**Arabidopsis thaliana Oleosin 14.9 kDa (OL3)**

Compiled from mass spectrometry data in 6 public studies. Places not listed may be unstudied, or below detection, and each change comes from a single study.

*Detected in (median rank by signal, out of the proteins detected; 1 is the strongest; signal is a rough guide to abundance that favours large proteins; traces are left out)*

• dry seed: no. 18 of 2800 (1 study)
• seed: no. 320 of 4400 (2 studies, 21 to 610)

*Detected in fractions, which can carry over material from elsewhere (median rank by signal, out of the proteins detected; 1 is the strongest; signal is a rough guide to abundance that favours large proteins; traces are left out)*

• seed, polysomes: no. 75 of 5300 (1 study)
• seed, monosomes: no. 160 of 6300 (1 study)

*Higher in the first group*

• imbibed (48 h) vs after-ripened seeds, monosomal fraction, in seeds of Arabidopsis thaliana accession Cvi-0: 1.9-fold (n=3)
• Cvi-0 vs Col-0, imbibed seeds, monosomal fraction, in seeds of Arabidopsis thaliana accession Cvi-0 vs seeds of Arabidopsis thaliana accession Col-0: 10-fold (n=3)

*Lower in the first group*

• imbibed (48 h) vs freshly harvested seeds, polysomal fraction, in seeds of Arabidopsis thaliana accession Col-0: 4.9-fold (n=3)

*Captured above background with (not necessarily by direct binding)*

• 3HA-FBW2 pull-down vs Col-0 control, in anti-HA immunoprecipitates from Arabidopsis thaliana seedlings: quantified only in FBW2 bait (n=4)
• GFP-AGO1 pull-down vs Col-0 (no GFP) control pull-down, both after 1 h at 37°C, in anti-GFP pull-downs from Arabidopsis thaliana seedlings: quantified only in GFP-AGO1 bait (n=4)